== Proteome of FACS-purified Salmonella-containing vacuoles from human THP-1 macrophages 4 h after infection (rows 1–213 of 5122) ==

Human THP-1 monocytic cells, differentiated into macrophages, were infected with wild-type Salmonella enterica serovar Typhimurium. Four hours later, intact vacuoles holding the bacteria were purified by fluorescence-activated sorting, without antibodies, and analysed by label-free mass spectrometry. Salmonella survives inside macrophages by altering how this compartment matures, so the sorted material contains proteins from both the host and the bacterium.

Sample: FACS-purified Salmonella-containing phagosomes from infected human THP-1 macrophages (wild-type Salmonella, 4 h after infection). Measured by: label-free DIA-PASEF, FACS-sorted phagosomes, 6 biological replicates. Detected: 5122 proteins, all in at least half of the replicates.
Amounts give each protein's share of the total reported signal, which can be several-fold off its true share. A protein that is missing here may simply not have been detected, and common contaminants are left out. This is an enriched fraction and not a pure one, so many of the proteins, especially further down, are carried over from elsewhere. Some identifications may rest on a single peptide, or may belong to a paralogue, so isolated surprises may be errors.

1. HSPE1, 10 kDa heat shock protein, mitochondrial [P61604] [1.7%]
2. ACTB, Actin, cytoplasmic 1 [P60709] [1.7%]
3. ATP5F1B, ATP synthase F(1) complex subunit beta, mitochondrial [P06576] [1.6%]
4. HSPD1, 60 kDa heat shock protein, mitochondrial [P10809] [1.4%]
5. ATP5F1A, ATP synthase F(1) complex subunit alpha, mitochondrial [P25705] [1.1%]
6. VDAC1, Non-selective voltage-gated ion channel VDAC1 [P21796] [1%]
7. PPIB, Peptidyl-prolyl cis-trans isomerase B [P23284] [0.92%]
8. VDAC2, Non-selective voltage-gated ion channel VDAC2 [P45880] [0.84%]
9. MDH2, Malate dehydrogenase, mitochondrial [P40926] [0.72%]
10. ATP5PO, ATP synthase peripheral stalk subunit OSCP, mitochondrial [P48047] [0.7%]
11. SLC25A5, ADP/ATP translocase 2 [P05141] [0.7%]
12. HSPA9, Stress-70 protein, mitochondrial [P38646] [0.68%]
13. ATP5MG, ATP synthase F(0) complex subunit g, mitochondrial [O75964] [0.59%]
14. SLC25A3, Solute carrier family 25 member 3 [Q00325] [0.58%]
15. H4C1, Histone H4 [P62805] [0.51%]
16. CS, Citrate synthase, mitochondrial [O75390] [0.49%]
17. RAB10, Ras-related protein Rab-10 [P61026] [0.48%]
18. P4HB, Protein disulfide-isomerase [P07237] [0.47%]
19. PHB1, Prohibitin 1 [P35232] [0.45%]
20. DDOST, Dolichyl-diphosphooligosaccharide--protein glycosyltransferase 48 kDa subunit [P39656] [0.44%]
21. PRDX3, Thioredoxin-dependent peroxide reductase, mitochondrial [P30048] [0.44%]
22. CANX, Calnexin [P27824] [0.43%]
23. MT-CO2, Cytochrome c oxidase subunit 2 [P00403] [0.43%]
24. HSPA5, Endoplasmic reticulum chaperone BiP [P11021] [0.43%]
25. ERP29, Endoplasmic reticulum resident protein 29 [P30040] [0.43%]
26. VDAC3, Non-selective voltage-gated ion channel VDAC3 [Q9Y277] [0.4%]
27. ATP5F1C, ATP synthase F(1) complex subunit gamma, mitochondrial [P36542] [0.37%]
28. COX7A2, Cytochrome c oxidase subunit 7A2, mitochondrial [P14406] [0.37%]
29. SHMT2, Serine hydroxymethyltransferase, mitochondrial [P34897] [0.36%]
30. PDIA3, Protein disulfide-isomerase A3 [P30101] [0.36%]
31. SQOR, Sulfide:quinone oxidoreductase, mitochondrial [Q9Y6N5] [0.36%]
32. CES1, Liver carboxylesterase 1 [P23141] [0.36%]
33. COX5A, Cytochrome c oxidase subunit 5A, mitochondrial [P20674] [0.35%]
34. ECH1, Delta(3,5)-Delta(2,4)-dienoyl-CoA isomerase, mitochondrial [Q13011] [0.34%]
35. IMMT, MICOS complex subunit MIC60 [Q16891] [0.33%]
36. H2AC21, Histone H2A type 2-B [Q8IUE6] [0.33%]
37. HLA-A, HLA class I histocompatibility antigen, A alpha chain [P04439] [0.33%]
38. PHB2, Prohibitin-2 [Q99623] [0.33%]
39. ATP5PD, ATP synthase peripheral stalk subunit d, mitochondrial [O75947] [0.32%]
40. TUFM, Elongation factor Tu, mitochondrial [P49411] [0.31%]
41. ITGB2, Integrin beta-2 [P05107] [0.31%]
42. HSP90B1, Endoplasmin [P14625] [0.31%]
43. UQCR10, Cytochrome b-c1 complex subunit 9 [Q9UDW1] [0.3%]
44. lpp, Major outer membrane lipoprotein Lpp [A0A0H3NCM8] from Salmonella enterica [0.29%]
45. ATP5F1E/ATP5F1EP2, ATP synthase F(1) complex subunit epsilon, mitochondrial [P56381] [0.28%]
46. SDHB, Succinate dehydrogenase [ubiquinone] iron-sulfur subunit, mitochondrial [P21912] [0.28%]
47. TOMM40, Mitochondrial import receptor subunit TOM40 homolog [O96008] [0.28%]
48. DLST, Dihydrolipoyllysine-residue succinyltransferase component of 2-oxoglutarate dehydrogenase complex, mitochondrial [P36957] [0.28%]
49. DECR1, 2,4-dienoyl-CoA reductase [(3E)-enoyl-CoA-producing], mitochondrial [Q16698] [0.27%]
50. LONP1, Lon protease homolog, mitochondrial [P36776] [0.27%]
51. ATP5MF, ATP synthase F(0) complex subunit f, mitochondrial [P56134] [0.27%]
52. RPN1, Dolichyl-diphosphooligosaccharide--protein glycosyltransferase subunit 1 [P04843] [0.27%]
53. LAMP2, Lysosome-associated membrane glycoprotein 2 [P13473] [0.27%]
54. GLUD1, Glutamate dehydrogenase 1, mitochondrial [P00367] [0.26%]
55. CALR, Calreticulin [P27797] [0.26%]
56. IDH2, Isocitrate dehydrogenase [NADP], mitochondrial [P48735] [0.26%]
57. CTSD, Cathepsin D [P07339] [0.25%]
58. SLC25A6, ADP/ATP translocase 3 [P12236] [0.24%]
59. COX6C, Cytochrome c oxidase subunit 6C [P09669] [0.24%]
60. C1QBP, Complement component 1 Q subcomponent-binding protein, mitochondrial [Q07021] [0.24%]
61. RAP1A, Ras-related protein Rap-1A [P62834] [0.24%]
62. STT3A, Dolichyl-diphosphooligosaccharide--protein glycosyltransferase subunit STT3A [P46977] [0.24%]
63. CYB5R3, NADH-cytochrome b5 reductase 3 [P00387] [0.23%]
64. COX4I1, Cytochrome c oxidase subunit 4 isoform 1, mitochondrial [P13073] [0.22%]
65. ALOX5AP, Arachidonate 5-lipoxygenase-activating protein [P20292] [0.22%]
66. ETHE1, Persulfide dioxygenase ETHE1, mitochondrial [O95571] [0.21%]
67. ITGB6, Integrin beta-6 [P18564] [0.21%, found in 5 of 6]
68. LRRC59, Leucine-rich repeat-containing protein 59 [Q96AG4] [0.21%]
69. SLC25A11, Mitochondrial 2-oxoglutarate/malate carrier protein [Q02978] [0.2%]
70. UQCRC1, Cytochrome b-c1 complex subunit 1, mitochondrial [P31930] [0.2%]
71. CHI3L1, Chitinase-3-like protein 1 [P36222] [0.2%]
72. PPA2, Inorganic pyrophosphatase 2, mitochondrial [Q9H2U2] [0.2%]
73. RAB7A, Ras-related protein Rab-7a [P51149] [0.2%]
74. HADHB, Trifunctional enzyme subunit beta, mitochondrial [P55084] [0.2%]
75. ITGB1, Integrin beta-1 [P05556] [0.2%]
76. PLD3, 5'-3' exonuclease PLD3 [Q8IV08] [0.2%]
77. RPN2, Dolichyl-diphosphooligosaccharide--protein glycosyltransferase subunit 2 [P04844] [0.2%]
78. GANAB, Neutral alpha-glucosidase AB [Q14697] [0.19%]
79. SEC22B, Vesicle-trafficking protein SEC22b [O75396] [0.19%]
80. ATP5PB, ATP synthase peripheral stalk subunit b, mitochondrial [P24539] [0.19%]
81. RPS27A, Ubiquitin-ribosomal protein eS31 fusion protein [P62979] [0.19%]
82. CD9, CD9 antigen [P21926] [0.19%]
83. SCP2, Sterol carrier protein 2 [P22307] [0.19%]
84. LRPPRC, Leucine-rich PPR motif-containing protein, mitochondrial [P42704] [0.18%]
85. NDUFS3, NADH dehydrogenase [ubiquinone] iron-sulfur protein 3, mitochondrial [O75489] [0.18%]
86. PDIA6, Protein disulfide-isomerase A6 [Q15084] [0.18%]
87. AIFM1, Apoptosis-inducing factor 1, mitochondrial [O95831] [0.18%]
88. ATP5F1D, ATP synthase F(1) complex subunit delta, mitochondrial [P30049] [0.18%]
89. UQCRC2, Cytochrome b-c1 complex subunit 2, mitochondrial [P22695] [0.18%]
90. COX5B, Cytochrome c oxidase subunit 5B, mitochondrial [P10606] [0.17%]
91. GOT2, Aspartate aminotransferase, mitochondrial [P00505] [0.17%]
92. SSBP1, Single-stranded DNA-binding protein, mitochondrial [Q04837] [0.17%]
93. UQCRB, Cytochrome b-c1 complex subunit 7 [P14927] [0.17%]
94. HADHA, Trifunctional enzyme subunit alpha, mitochondrial [P40939] [0.17%]
95. NDUFV1, NADH dehydrogenase [ubiquinone] flavoprotein 1, mitochondrial [P49821] [0.17%]
96. B2M, Beta-2-microglobulin [P61769] [0.16%]
97. MTCH2, Mitochondrial carrier homolog 2 [Q9Y6C9] [0.16%]
98. SDHA, Succinate dehydrogenase [ubiquinone] flavoprotein subunit, mitochondrial [P31040] [0.16%]
99. H2AC11/H2AC7/H2AC20/…, Histone H2A type 1 [P0C0S8] [0.16%]
100. BLTP2, Bridge-like lipid transfer protein family member 2 [Q14667] [0.16%]
101. tufB, Elongation factor Tu [A0A0G2PMS1] from Salmonella enterica [0.15%]
102. ZMPSTE24, CAAX prenyl protease 1 homolog [O75844] [0.15%]
103. ACSL1, Long-chain-fatty-acid--CoA ligase 1 [P33121] [0.15%]
104. CYC1, Cytochrome c1, heme protein, mitochondrial [P08574] [0.15%]
105. NDUFS7, NADH dehydrogenase [ubiquinone] iron-sulfur protein 7, mitochondrial [O75251] [0.15%]
106. ACADVL, Very long-chain specific acyl-CoA dehydrogenase, mitochondrial [P49748] [0.15%]
107. SFXN1, Sideroflexin-1 [Q9H9B4] [0.15%]
108. NDUFB10, NADH dehydrogenase [ubiquinone] 1 beta subcomplex subunit 10 [O96000] [0.15%]
109. HADH, Hydroxyacyl-coenzyme A dehydrogenase, mitochondrial [Q16836] [0.14%]
110. SSR1, Translocon-associated protein subunit alpha [P43307] [0.14%]
111. LMAN2, Vesicular integral-membrane protein VIP36 [Q12907] [0.14%]
112. HLA-E, HLA class I histocompatibility antigen, alpha chain E [P13747] [0.14%]
113. BSG, Basigin [P35613] [0.14%]
114. NDUFA4, Cytochrome c oxidase subunit NDUFA4 [O00483] [0.14%]
115. ANXA2, Annexin A2 [P07355] [0.14%]
116. ompA, Outer membrane protein A [A0A0H3N9Z8] from Salmonella enterica [0.14%]
117. SLC25A24, Mitochondrial adenyl nucleotide antiporter SLC25A24 [Q6NUK1] [0.14%]
118. PDHB, Pyruvate dehydrogenase E1 component subunit beta, mitochondrial [P11177] [0.14%]
119. ECHS1, Enoyl-CoA hydratase, mitochondrial [P30084] [0.14%]
120. SFXN3, Sideroflexin-3 [Q9BWM7] [0.14%]
121. GNB4, Guanine nucleotide-binding protein subunit beta-4 [Q9HAV0] [0.13%]
122. TMEM33, Transmembrane protein 33 [P57088] [0.13%]
123. CPT2, Carnitine O-palmitoyltransferase 2, mitochondrial [P23786] [0.13%]
124. MRPL12, Large ribosomal subunit protein bL12m [P52815] [0.13%]
125. NDUFS2, NADH dehydrogenase [ubiquinone] iron-sulfur protein 2, mitochondrial [O75306] [0.13%]
126. ETFA, Electron transfer flavoprotein subunit alpha, mitochondrial [P13804] [0.13%]
127. CES2, Cocaine esterase [O00748] [0.13%, found in 4 of 6]
128. NDUFS1, NADH-ubiquinone oxidoreductase 75 kDa subunit, mitochondrial [P28331] [0.13%]
129. NDUFA11, NADH dehydrogenase [ubiquinone] 1 alpha subcomplex subunit 11 [Q86Y39] [0.13%]
130. ITGB5, Integrin beta-5 [P18084] [0.13%]
131. HM13, Signal peptide peptidase [Q8TCT9] [0.13%]
132. RPL27A, Large ribosomal subunit protein uL15 [P46776] [0.13%]
133. SSR4, Translocon-associated protein subunit delta [P51571] [0.12%]
134. TIMM23, Mitochondrial import inner membrane translocase subunit Tim23 [O14925] [0.12%]
135. PNPT1, Polyribonucleotide nucleotidyltransferase 1, mitochondrial [Q8TCS8] [0.12%]
136. PPIA, Peptidyl-prolyl cis-trans isomerase A [P62937] [0.12%]
137. ACAT1, Acetyl-CoA acetyltransferase, mitochondrial [P24752] [0.12%]
138. GNAI2, Guanine nucleotide-binding protein G(i) subunit alpha-2 [P04899] [0.12%]
139. TRAP1, Heat shock protein 75 kDa, mitochondrial [Q12931] [0.12%]
140. DAD1, Dolichyl-diphosphooligosaccharide--protein glycosyltransferase subunit DAD1 [P61803] [0.12%]
141. GAPDH, Glyceraldehyde-3-phosphate dehydrogenase [P04406] [0.12%]
142. NDUFA6, NADH dehydrogenase [ubiquinone] 1 alpha subcomplex subunit 6 [P56556] [0.12%]
143. SLIRP, SRA stem-loop-interacting RNA-binding protein, mitochondrial [Q9GZT3] [0.12%]
144. OPA1, Dynamin-like GTPase OPA1, mitochondrial [O60313] [0.12%]
145. SLC25A1, Tricarboxylate transport protein, mitochondrial [P53007] [0.12%]
146. RPL4, Large ribosomal subunit protein uL4 [P36578] [0.12%]
147. CD63, CD63 antigen [P08962] [0.12%]
148. MCCC2, Methylcrotonoyl-CoA carboxylase beta chain, mitochondrial [Q9HCC0] [0.11%]
149. RPL6, Large ribosomal subunit protein eL6 [Q02878] [0.11%]
150. HSPA8, Heat shock cognate 71 kDa protein [P11142] [0.11%]
151. ompD, Outer membrane porin OmpD [A0A0H3NBQ0] from Salmonella enterica [0.11%]
152. LDHB, L-lactate dehydrogenase B chain [P07195] [0.11%]
153. MSN, Moesin [P26038] [0.11%]
154. GNB1, Guanine nucleotide-binding protein G(I)/G(S)/G(T) subunit beta-1 [P62873] [0.11%]
155. CTSB, Cathepsin B [P07858] [0.11%]
156. RAB5C, Ras-related protein Rab-5C [P51148] [0.11%]
157. ACADM, Medium-chain specific acyl-CoA dehydrogenase, mitochondrial [P11310] [0.11%]
158. ME2, NAD-dependent malic enzyme, mitochondrial [P23368] [0.11%]
159. EEF1A2, Elongation factor 1-alpha 2 [Q05639] [0.11%]
160. HSD17B10, 3-hydroxyacyl-CoA dehydrogenase type-2 [Q99714] [0.11%]
161. RPL13, Large ribosomal subunit protein eL13 [P26373] [0.11%]
162. NNT, NAD(P) transhydrogenase, mitochondrial [Q13423] [0.11%]
163. UQCRFS1, Cytochrome b-c1 complex subunit Rieske, mitochondrial [P47985] [0.11%]
164. CAT, Catalase [P04040] [0.1%]
165. H1-4, Histone H1.4 [P10412] [0.1%]
166. SEC11A, Signal peptidase complex catalytic subunit SEC11A [P67812] [0.1%]
167. HSD17B12, Very-long-chain 3-oxoacyl-CoA reductase [Q53GQ0] [0.1%]
168. TOMM20, Mitochondrial import receptor subunit TOM20 homolog [Q15388] [0.1%]
169. HLA-B, HLA class I histocompatibility antigen, B alpha chain [P01889] [0.1%]
170. BDH1, D-beta-hydroxybutyrate dehydrogenase, mitochondrial [Q02338] [0.1%]
171. SOD2, Superoxide dismutase [Mn], mitochondrial [P04179] [0.1%]
172. RAB2A, Ras-related protein Rab-2A [P61019] [0.1%]
173. IDH3A, Isocitrate dehydrogenase [NAD] subunit alpha, mitochondrial [P50213] [0.1%]
174. TSPO, Translocator protein [P30536] [0.1%]
175. pagC, Outer membrane invasion protein (PagC) [A0A0H3NKE0] from Salmonella enterica [0.1%]
176. ARL6IP5, PRA1 family protein 3 [O75915] [0.1%]
177. ATAD3A, ATPase family AAA domain-containing protein 3A [Q9NVI7] [0.1%]
178. DLD, Dihydrolipoyl dehydrogenase, mitochondrial [P09622] [0.1%]
179. RTN4, Reticulon-4 [Q9NQC3] [0.1%]
180. RPS16, Small ribosomal subunit protein uS9 [P62249] [0.1%]
181. PRKCSH, Glucosidase 2 subunit beta [P14314] [0.1%]
182. HSP90AA1, Heat shock protein HSP 90-alpha [P07900] [0.099%]
183. LAMP1, Lysosome-associated membrane glycoprotein 1 [P11279] [0.099%]
184. GPNMB, Transmembrane glycoprotein NMB [Q14956] [0.098%]
185. AGPS, Alkyldihydroxyacetonephosphate synthase, peroxisomal [O00116] [0.097%]
186. OGDH, 2-oxoglutarate dehydrogenase complex component E1 [Q02218] [0.096%]
187. HLA-C, HLA class I histocompatibility antigen, C alpha chain [P10321] [0.096%]
188. DLAT, Dihydrolipoyllysine-residue acetyltransferase component of pyruvate dehydrogenase complex, mitochondrial [P10515] [0.096%]
189. NDUFA13, NADH dehydrogenase [ubiquinone] 1 alpha subcomplex subunit 13 [Q9P0J0] [0.096%]
190. RAB14, Ras-related protein Rab-14 [P61106] [0.095%]
191. RPL18, Large ribosomal subunit protein eL18 [Q07020] [0.095%]
192. MT-ATP6, ATP synthase F(0) complex subunit a [P00846] [0.095%]
193. LETM1, Mitochondrial proton/calcium exchanger protein [O95202] [0.095%]
194. NDUFC2, NADH dehydrogenase [ubiquinone] 1 subunit C2 [O95298] [0.094%]
195. GPX1, Glutathione peroxidase 1 [P07203] [0.094%]
196. RPS3, Small ribosomal subunit protein uS3 [P23396] [0.094%]
197. VIM, Vimentin [P08670] [0.094%]
198. SACM1L, Phosphatidylinositol-3-phosphatase SAC1 [Q9NTJ5] [0.094%]
199. NDUFB7, NADH dehydrogenase [ubiquinone] 1 beta subcomplex subunit 7 [P17568] [0.093%]
200. POR, NADPH--cytochrome P450 reductase [P16435] [0.093%]
201. groEL, Chaperonin GroEL [A0A0H3NIZ3] from Salmonella enterica [0.093%]
202. SLC16A3, Monocarboxylate transporter 4 [O15427] [0.092%]
203. ALDH18A1, Delta-1-pyrroline-5-carboxylate synthase [P54886] [0.091%]
204. NCSTN, Nicastrin [Q92542] [0.091%]
205. ACAA2, 3-ketoacyl-CoA thiolase, mitochondrial [P42765] [0.09%]
206. GRPEL1, GrpE protein homolog 1, mitochondrial [Q9HAV7] [0.09%]
207. CAPZA1, F-actin-capping protein subunit alpha-1 [P52907] [0.089%]
208. COX6B1, Cytochrome c oxidase subunit 6B1 [P14854] [0.089%]
209. ARL8B, ADP-ribosylation factor-like protein 8B [Q9NVJ2] [0.089%]
210. NIPSNAP3A, Protein NipSnap homolog 3A [Q9UFN0] [0.089%]
211. ACO2, Aconitate hydratase, mitochondrial [Q99798] [0.088%]
212. MT-ND2, NADH-ubiquinone oxidoreductase chain 2 [P03891] [0.088%]
213. RAB6A, Ras-related protein Rab-6A [P20340] [0.088%]

The top of the list is dominated by mitochondrial proteins, including ATP synthase subunits, VDAC channels and HSPD1, together with ER chaperones such as calnexin, BiP and protein disulfide-isomerase. This suggests that other organelles co-sort with or stick to the vacuoles, so the list is best read as a crude vacuole fraction. Host membrane proteins such as RAB10, integrin beta-2 and HLA class I appear alongside abundant Salmonella proteins such as the outer membrane lipoprotein Lpp.